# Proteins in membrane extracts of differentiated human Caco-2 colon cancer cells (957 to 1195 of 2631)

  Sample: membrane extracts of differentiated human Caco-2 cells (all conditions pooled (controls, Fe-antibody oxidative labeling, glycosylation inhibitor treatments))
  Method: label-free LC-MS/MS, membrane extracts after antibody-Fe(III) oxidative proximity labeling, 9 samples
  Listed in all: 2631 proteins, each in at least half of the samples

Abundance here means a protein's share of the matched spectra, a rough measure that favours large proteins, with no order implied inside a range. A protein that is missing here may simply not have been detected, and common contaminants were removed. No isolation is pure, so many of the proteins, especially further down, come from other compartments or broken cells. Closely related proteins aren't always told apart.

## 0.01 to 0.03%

| symbol | name | known location |
| --- | --- | --- |
| ABCC1 | Multidrug resistance-associated protein 1 | cell membrane and basolateral cell membrane |
| ABHD16A | Phosphatidylserine lipase ABHD16A | membrane |
| ACADVL | Very long-chain specific acyl-CoA dehydrogenase, mitochondrial | mitochondrion |
| ACSL1 | Long-chain-fatty-acid--CoA ligase 1 | mitochondrion and peroxisome |
| ACSS1 | Acetyl-coenzyme A synthetase 2-like, mitochondrial | mitochondrion |
| ACTN1 | Alpha-actinin-1 | cytoplasm and cytoskeleton |
| ADAM9 | Disintegrin and metalloproteinase domain-containing protein 9 | cell membrane and secreted |
| ADCY6 | Adenylate cyclase type 6 | cell membrane and cell projection |
| ADGRE5 | Adhesion G protein-coupled receptor E5 | cell membrane and secreted |
| ADGRG6 | Adhesion G-protein coupled receptor G6 | cell membrane |
| AGMAT | Guanidino acid hydrolase, mitochondrial | mitochondrion |
| AGPAT3 | 1-acyl-sn-glycerol-3-phosphate acyltransferase gamma | endoplasmic reticulum and nucleus |
| AGT | Angiotensinogen | secreted |
| AIG1 | Androgen-induced gene 1 protein | cell membrane |
| AK2 | Adenylate kinase 2, mitochondrial | mitochondrion |
| ALDH1B1 | Aldehyde dehydrogenase X, mitochondrial | mitochondrion |
| ALDH3B1 | Aldehyde dehydrogenase family 3 member B1 | cell membrane |
| ALG2 | Alpha-1,3/1,6-mannosyltransferase ALG2 | endoplasmic reticulum |
| ANK3 | Ankyrin-3 | cytoplasm and cytoskeleton |
| ANXA5 | Annexin A5 |  |
| AP2A1 | AP-2 complex subunit alpha-1 | cell membrane and membrane |
| APEX1 | DNA repair nuclease/redox regulator APEX1 | nucleus and nucleolus |
| APOO | MICOS complex subunit MIC26 | mitochondrion and secreted |
| ARID3A | AT-rich interactive domain-containing protein 3A | nucleus and cytoplasm |
| ARL6IP5 | PRA1 family protein 3 | endoplasmic reticulum and cell membrane |
| ARMCX3 | Armadillo repeat-containing X-linked protein 3 | mitochondrion and cytoplasm |
| ARPC1B | Actin-related protein 2/3 complex subunit 1B | cytoplasm and cytoskeleton |
| ARPC3 | Actin-related protein 2/3 complex subunit 3 | cytoplasm and cytoskeleton |
| ATP2A3 | Sarcoplasmic/endoplasmic reticulum calcium ATPase 3 | nucleus and endoplasmic reticulum |
| ATP5MK | ATP synthase F(0) complex subunit k, mitochondrial | mitochondrion |
| ATP8B1 | Phospholipid-transporting ATPase IC | cell membrane and apical cell membrane |
| ATP9A | Probable phospholipid-transporting ATPase IIA | early endosome membrane and recycling endosome membrane |
| B2M | Beta-2-microglobulin | secreted and cell surface |
| B4GALT4 | Beta-1,4-galactosyltransferase 4 | Golgi and secreted |
| BCS1L | Mitochondrial chaperone BCS1 | mitochondrion |
| BST2 | Bone marrow stromal antigen 2 | Golgi and cell membrane |
| BZW1 | eIF5-mimic protein 2 |  |
| CCDC90B | Coiled-coil domain-containing protein 90B, mitochondrial | mitochondrion |
| CCNY | Cyclin-Y | cell membrane and nucleus |
| CEPT1 | Choline/ethanolaminephosphotransferase 1 | endoplasmic reticulum and nucleus |
| CERS6 | Ceramide synthase 6 | endoplasmic reticulum |
| CHMP4B | Charged multivesicular body protein 4b | cytoplasm and cytosol |
| CLIC4 | Chloride intracellular channel protein 4 | cytoplasm and cytoskeleton |
| CNIH4 | Protein cornichon homolog 4 | membrane and endoplasmic reticulum |
| COA3 | Cytochrome c oxidase assembly factor 3 homolog, mitochondrial | mitochondrion |
| COPE | Coatomer subunit epsilon | cytoplasm and Golgi |
| CORO2A | Coronin-2A |  |
| CPT2 | Carnitine O-palmitoyltransferase 2, mitochondrial | mitochondrion |
| CRELD1 | Protein disulfide isomerase CRELD1 | membrane |
| CYB5A | Cytochrome b5 | endoplasmic reticulum and microsome membrane |
| CYB5R1 | NADH-cytochrome b5 reductase 1 | membrane |
| DDX47 | Probable ATP-dependent RNA helicase DDX47 | nucleus and nucleolus |
| DDX50 | ATP-dependent RNA helicase DDX50 | nucleus and nucleolus |
| DNAJA1 | DnaJ homolog subfamily A member 1 | membrane and cytoplasm |
| DPM1 | Dolichol-phosphate mannosyltransferase subunit 1 | endoplasmic reticulum |
| EDC4 | Enhancer of mRNA-decapping protein 4 | cytoplasm and p-body |
| EFR3A | Protein EFR3 homolog A | cell membrane and cytoplasm |
| EMC3 | ER membrane protein complex subunit 3 | endoplasmic reticulum |
| EMC7 | Endoplasmic reticulum membrane protein complex subunit 7 | endoplasmic reticulum |
| EML4 | Echinoderm microtubule-associated protein-like 4 | cytoplasm and cytoskeleton |
| EPHA2 | Ephrin type-A receptor 2 | cell membrane and cell projection |
| ERAP1 | Endoplasmic reticulum aminopeptidase 1 | endoplasmic reticulum |
| ERBB3 | Receptor tyrosine-protein kinase erbB-3 | cell membrane and secreted |
| ERGIC2 | Endoplasmic reticulum-Golgi intermediate compartment protein 2 | endoplasmic reticulum and Golgi |
| EXOC1 | Exocyst complex component 1 | midbody and midbody ring |
| FADS6 | Fatty acid desaturase 6 | membrane |
| FAM151A | Protein FAM151A | membrane |
| FAM234A | Protein FAM234A | membrane |
| FARSA | Phenylalanine--tRNA ligase alpha subunit | cytoplasm |
| FEN1 | Flap endonuclease 1 | nucleus and nucleolus |
| FITM2 | Acyl-coenzyme A diphosphatase FITM2 | endoplasmic reticulum |
| FLNC | Filamin-C | cytoplasm and membrane |
| FLRT3 | Leucine-rich repeat transmembrane protein FLRT3 | cell membrane and presynaptic cell membrane |
| FN1 | Fibronectin | secreted and extracellular space |
| FXYD3 | FXYD domain-containing ion transport regulator 3 | cell membrane |
| GALNT1 | Polypeptide N-acetylgalactosaminyltransferase 1 | Golgi and secreted |
| GALNT7 | N-acetylgalactosaminyltransferase 7 | Golgi |
| GDI2 | Rab GDP dissociation inhibitor beta | cytoplasm and membrane |
| GGT1 | Glutathione hydrolase 1 proenzyme | cell membrane |
| GHDC | GH3 domain-containing protein | endoplasmic reticulum and nucleus |
| GNG5 | Guanine nucleotide-binding protein G(I)/G(S)/G(O) subunit gamma-5 | cell membrane |
| GPAA1 | GPI-anchor transamidase component GPAA1 | endoplasmic reticulum |
| GPR107 | Protein GPR107 | cell membrane and Golgi |
| GPR89A/GPR89B | Golgi pH regulator A | Golgi |
| HACD2 | Very-long-chain (3R)-3-hydroxyacyl-CoA dehydratase 2 | endoplasmic reticulum |
| HDHD5 | Haloacid dehalogenase-like hydrolase domain-containing 5 |  |
| HEXB | Beta-hexosaminidase subunit beta | lysosome and cytoplasmic vesicle |
| HGS | Hepatocyte growth factor-regulated tyrosine kinase substrate | cytoplasm and early endosome membrane |
| HIBADH | 3-hydroxyisobutyrate dehydrogenase, mitochondrial | mitochondrion |
| HLA-C | HLA class I histocompatibility antigen, C alpha chain | cell membrane and endoplasmic reticulum |
| HMOX1 | Heme oxygenase 1 | endoplasmic reticulum |
| HNRNPA3 | Heterogeneous nuclear ribonucleoprotein A3 | nucleus |
| HNRNPF | Heterogeneous nuclear ribonucleoprotein F | nucleus and nucleoplasm |
| IKBIP | Inhibitor of nuclear factor kappa-B kinase-interacting protein | endoplasmic reticulum |
| INF2 | Inverted formin-2 | cytoplasm and perinuclear region |
| IPO9 | Importin-9 | cytoplasm and nucleus |
| ITFG1 | T-cell immunomodulatory protein | secreted and membrane |
| KDELR1 | ER lumen protein-retaining receptor 1 | Golgi and cytoplasmic vesicle |
| KIAA0319L | Dyslexia-associated protein KIAA0319-like protein | cytoplasmic granule membrane and Golgi |
| KPNA2 | Importin subunit alpha-1 | cytoplasm and nucleus |
| L2HGDH | L-2-hydroxyglutarate dehydrogenase, mitochondrial | mitochondrion |
| LAMTOR2 | Ragulator complex protein LAMTOR2 | late endosome membrane and lysosome |
| LEMD3 | Inner nuclear membrane protein Man1 | nucleus |
| LMBRD2 | G-protein coupled receptor-associated protein LMBRD2 | cell membrane |
| LMNB2 | Lamin-B2 | nucleus |
| LMO7 | LIM domain only protein 7 |  |
| MAGT1 | Dolichyl-diphosphooligosaccharide--protein glycosyltransferase subunit MAGT1 | cell membrane and endoplasmic reticulum |
| MGAT1 | Alpha-1,3-mannosyl-glycoprotein 2-beta-N-acetylglucosaminyltransferase | Golgi and cytoplasm |
| MIF | Macrophage migration inhibitory factor | secreted and cytoplasm |
| MMGT1 | ER membrane protein complex subunit 5 | endoplasmic reticulum and Golgi |
| MMS19 | MMS19 nucleotide excision repair protein homolog | nucleus and cytoplasm |
| MPDU1 | Mannose-P-dolichol utilization defect 1 protein | membrane |
| MPZL1 | Myelin protein zero-like protein 1 | membrane |
| MT-ND5 | NADH-ubiquinone oxidoreductase chain 5 | mitochondrion |
| MTOR | Serine/threonine-protein kinase mTOR | lysosome and endoplasmic reticulum |
| MYL12B | Myosin regulatory light chain 12B |  |
| NBAS | NBAS subunit of NRZ tethering complex | cytoplasm and endoplasmic reticulum |
| NCL | Nucleolin | nucleus and nucleolus |
| NDUFA12 | NADH dehydrogenase [ubiquinone] 1 alpha subcomplex subunit 12 | mitochondrion |
| NDUFA8 | NADH dehydrogenase [ubiquinone] 1 alpha subcomplex subunit 8 | mitochondrion |
| NDUFB4 | NADH dehydrogenase [ubiquinone] 1 beta subcomplex subunit 4 | mitochondrion |
| NDUFB9 | NADH dehydrogenase [ubiquinone] 1 beta subcomplex subunit 9 | mitochondrion |
| NDUFS1 | NADH-ubiquinone oxidoreductase 75 kDa subunit, mitochondrial | mitochondrion |
| NDUFS2 | NADH dehydrogenase [ubiquinone] iron-sulfur protein 2, mitochondrial | mitochondrion |
| NIBAN2 | Protein Niban 2 | cytoplasm and cytosol |
| NRAS | GTPase NRas | cell membrane and Golgi |
| NUP160 | Nuclear pore complex protein Nup160 | nucleus and nuclear pore complex |
| ODR4 | Protein odr-4 homolog | membrane |
| OGDHL | 2-oxoglutarate dehydrogenase-like, mitochondrial | mitochondrion |
| PA2G4 | Proliferation-associated protein 2G4 | cytoplasm and nucleus |
| PABPC1 | Polyadenylate-binding protein 1 | cytoplasm and stress granule |
| PALM | Paralemmin-1 | cell membrane and cell projection |
| PANX1 | Pannexin-1 | cell membrane and endoplasmic reticulum |
| PC | Pyruvate carboxylase, mitochondrial | mitochondrion |
| PDF | Peptide deformylase, mitochondrial | mitochondrion |
| PECR | Peroxisomal trans-2-enoyl-CoA reductase | peroxisome |
| PEX11B | Peroxisomal membrane protein 11B | peroxisome |
| PGAM1 | Phosphoglycerate mutase 1 |  |
| PICALM | Phosphatidylinositol-binding clathrin assembly protein | cell membrane and membrane |
| PIGO | GPI ethanolamine phosphate transferase 3, catalytic subunit | endoplasmic reticulum |
| PLOD2 | Procollagen-lysine,2-oxoglutarate 5-dioxygenase 2 | rough endoplasmic reticulum membrane |
| PMPCB | Mitochondrial-processing peptidase subunit beta | mitochondrion |
| PNPT1 | Polyribonucleotide nucleotidyltransferase 1, mitochondrial | cytoplasm and mitochondrion |
| PON3 | Serum paraoxonase/lactonase 3 | secreted and extracellular space |
| PRDX3 | Thioredoxin-dependent peroxide reductase, mitochondrial | mitochondrion and cytoplasm |
| PREB | Guanine nucleotide-exchange factor SEC12 | endoplasmic reticulum and nucleus |
| PRKACA | cAMP-dependent protein kinase catalytic subunit alpha | cytoplasm and cell membrane |
| PRKCD | Protein kinase C delta type | cytoplasm and perinuclear region |
| PRKCI | Protein kinase C iota type | cytoplasm and membrane |
| PRPF6 | Pre-mRNA-processing factor 6 | nucleus and nucleoplasm |
| PRPF8 | Pre-mRNA-processing-splicing factor 8 | nucleus |
| PSEN1 | Presenilin-1 | endoplasmic reticulum and Golgi |
| PSMC4 | 26S proteasome regulatory subunit 6B | cytoplasm and nucleus |
| PTCD3 | Small ribosomal subunit protein mS39 | mitochondrion |
| PTDSS1 | Phosphatidylserine synthase 1 | endoplasmic reticulum |
| PTP4A1 | Protein tyrosine phosphatase type IVA 1 | cell membrane and early endosome |
| PTRH2 | Peptidyl-tRNA hydrolase 2, mitochondrial | mitochondrion |
| PTTG1IP | Pituitary tumor-transforming gene 1 protein-interacting protein | membrane and cytoplasm |
| PYGL | Glycogen phosphorylase, liver form | cytoplasm and cytosol |
| RAB25 | Ras-related protein Rab-25 | cell membrane and cytoplasmic vesicle |
| RAB35 | Ras-related protein Rab-35 | cell membrane and membrane |
| RAB5IF | GEL complex subunit OPTI | endoplasmic reticulum and mitochondrion |
| RALY | RNA-binding protein Raly | nucleus |
| RANBP2 | E3 SUMO-protein ligase RanBP2 | nucleus and nuclear pore complex |
| RBM14 | RNA-binding protein 14 | nucleus and nucleolus |
| RBMX | RNA-binding motif protein, X chromosome | nucleus |
| RETREG3 | Reticulophagy regulator 3 | endoplasmic reticulum |
| RHOC | Rho-related GTP-binding protein RhoC | cell membrane and cleavage furrow |
| RHOF | Rho-related GTP-binding protein RhoF | cell membrane and cytoplasm |
| RHOT1 | Mitochondrial Rho GTPase 1 | mitochondrion |
| RMND1 | Required for meiotic nuclear division protein 1 homolog | mitochondrion |
| RPL30 | Large ribosomal subunit protein eL30 | cytoplasm |
| RPL34 | Large ribosomal subunit protein eL34 | cytoplasm and cytosol |
| RPL35 | Large ribosomal subunit protein uL29 | cytoplasm |
| RPL37 | Large ribosomal subunit protein eL37 | cytoplasm |
| RPL39/RPL39P5 | Large ribosomal subunit protein eL39 | cytoplasm |
| RPS14 | Small ribosomal subunit protein uS11 | cytoplasm and nucleus |
| RPS17 | Small ribosomal subunit protein eS17 | cytoplasm and nucleus |
| RPS19 | Small ribosomal subunit protein eS19 | cytoplasm and nucleus |
| RPS26 | Small ribosomal subunit protein eS26 | cytoplasm and cytosol |
| RSPRY1 | RING finger and SPRY domain-containing protein 1 | secreted |
| RTKN | Rhotekin |  |
| RTN3 | Reticulon-3 | endoplasmic reticulum and Golgi |
| RUSF1 | RUS family member 1 | membrane |
| SCAMP1 | Secretory carrier-associated membrane protein 1 | Golgi and recycling endosome membrane |
| SCAMP3 | Secretory carrier-associated membrane protein 3 | membrane |
| SCO1 | Protein SCO1 homolog, mitochondrial | mitochondrion |
| SCYL1 | N-terminal kinase-like protein | cytoplasm and cytoskeleton |
| SDHB | Succinate dehydrogenase [ubiquinone] iron-sulfur subunit, mitochondrial | mitochondrion |
| SEMA4G | Semaphorin-4G | cell membrane |
| SFPQ | Splicing factor, proline- and glutamine-rich | nucleus and cytoplasm |
| SFXN4 | Sideroflexin-4 | mitochondrion |
| SFXN5 | Sideroflexin-5 | mitochondrion |
| SIGIRR | Single Ig IL-1-related receptor | membrane |
| SLC12A2 | Solute carrier family 12 member 2 | basolateral cell membrane |
| SLC15A1 | Solute carrier family 15 member 1 | apical cell membrane |
| SLC16A3 | Monocarboxylate transporter 4 | cell membrane and basolateral cell membrane |
| SLC33A1 | Acetyl-coenzyme A transporter 1 | endoplasmic reticulum |
| SLC38A1 | Sodium-coupled neutral amino acid symporter 1 | cell membrane |
| SLC39A14 | Metal cation symporter ZIP14 | cell membrane and apical cell membrane |
| SLC39A4 | Zinc transporter ZIP4 | cell membrane and recycling endosome membrane |
| SLC67A1 | Solute carrier family 67 member A1 | apical cell membrane |
| SLK | STE20-like serine/threonine-protein kinase | cytoplasm |
| SMARCA5 | SWI/SNF-related matrix-associated actin-dependent regulator of chromatin subfamily A member 5 | nucleus and chromosome |
| SMPD3 | Sphingomyelin phosphodiesterase 3 | Golgi and cell membrane |
| SNRPD1 | Small nuclear ribonucleoprotein Sm D1 | cytoplasm and cytosol |
| SNTB1 | Beta-1-syntrophin | cell membrane and sarcolemma |
| SOAT1 | Sterol O-acyltransferase 1 | endoplasmic reticulum |
| SPTLC3 | Serine palmitoyltransferase 3 | endoplasmic reticulum |
| SSR3 | Translocon-associated protein subunit gamma | endoplasmic reticulum |
| ST6GAL1 | Beta-galactoside alpha-2,6-sialyltransferase 1 | Golgi and secreted |
| STX4 | Syntaxin-4 | cell membrane and cell projection |
| STXBP3 | Syntaxin-binding protein 3 | cytoplasm and cytosol |
| SUN2 | SUN domain-containing protein 2 | nucleus and endosome membrane |
| SURF1 | Surfeit locus protein 1 | mitochondrion |
| SYVN1 | E3 ubiquitin-protein ligase synoviolin | endoplasmic reticulum |
| TBRG4 | FAST kinase domain-containing protein 4 | mitochondrion |
| TEX264 | Testis-expressed protein 264 | endoplasmic reticulum and cytoplasmic vesicle |
| THOC2 | THO complex subunit 2 | nucleus and cytoplasm |
| TM7SF2 | Delta(14)-sterol reductase TM7SF2 | microsome membrane and endoplasmic reticulum |
| TMEM45B | Transmembrane protein 45B | endosome membrane and lysosome |
| TMPRSS4 | Transmembrane protease serine 4 | cell membrane and secreted |
| TOMM6 | Mitochondrial import receptor subunit TOM6 homolog | mitochondrion |
| TSFM | Elongation factor Ts, mitochondrial | mitochondrion |
| TSPAN13 | Tetraspanin-13 | membrane |
| TUBG1 | Tubulin gamma-1 chain | cytoplasm and cytoskeleton |
| UBA1 | Ubiquitin-like modifier-activating enzyme 1 | cytoplasm and mitochondrion |
| UBR4 | E3 ubiquitin-protein ligase UBR4 | cytoplasm and cytoskeleton |
| UFSP2 | Ufm1-specific protease 2 | endoplasmic reticulum and cytoplasm |
| UGDH | UDP-glucose 6-dehydrogenase |  |
| VCP | Transitional endoplasmic reticulum ATPase | cytoplasm and cytosol |
| VMA12 | Vacuolar ATPase assembly protein VMA12 | cytoplasmic vesicle and copi-coated vesicle membrane |
| VMA22 | Vacuolar ATPase assembly protein VMA22 | endosome and lysosome |
| VTI1B | Vesicle transport through interaction with t-SNAREs homolog 1B | early endosome membrane and late endosome membrane |
| WDR1 | WD repeat-containing protein 1 | cytoplasm and cytoskeleton |
| WFS1 | Wolframin | endoplasmic reticulum and cytoplasmic vesicle |
| YIPF6 | Protein YIPF6 | Golgi |
| YME1L1 | ATP-dependent zinc metalloprotease YME1L1 | mitochondrion |
| ZDHHC5 | Palmitoyltransferase ZDHHC5 | cell membrane and synapse |